Caenorhabditis elegans F12F6.7, Probable DNA polymerase delta small subunit [Q19366]

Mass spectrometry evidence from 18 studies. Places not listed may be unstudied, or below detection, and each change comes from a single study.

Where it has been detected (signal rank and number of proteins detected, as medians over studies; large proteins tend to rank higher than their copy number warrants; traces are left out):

• embryo [#1200 of 1900 (1 study)]
• whole animal [#2600 of 5000 (3 studies, 2100 to 2900)]
• whole organism [#2600 of 4800 (4 studies, 2000 to 2900)]
• whole body [#3000 of 5200 (5 studies, 2600 to 3200)]
• L4 larva [#3700 of 6000 (1 study)]

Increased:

• adult day 10 vs adult day 5, in single whole adult Caenorhabditis elegans worms: 1.6-fold (n=10)
• day 6 vs day 0, wild type, in insoluble protein aggregates from Caenorhabditis elegans: 2.3-fold (n=3)
• ufd-3 mutant vs wild type, in whole Caenorhabditis elegans worms: 2-fold (n=3)
• adult day 12 vs adult day 2, both control RNAi, in whole adult Caenorhabditis elegans worms fed E. coli HT115: 1.7-fold (n=5)
• 200 µg/mL silica nanoparticles vs water mock control, in whole 4-day-old adult Caenorhabditis elegans EG1285 unc-47p::GFP GABAergic reporter worms: 1.6-fold (n=6)
• cisplatin (300 ug/ml, 6 h) vs untreated, in sek-1 mutants, in 1-day-old adult Caenorhabditis elegans sek-1 mutant worms: 1.3-fold (n=4)

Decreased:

• L3 larvae (exiting dauer) vs dauer larvae, in whole daf-2(e1370) mutant Caenorhabditis elegans larvae: quantified only in dauer (n=3)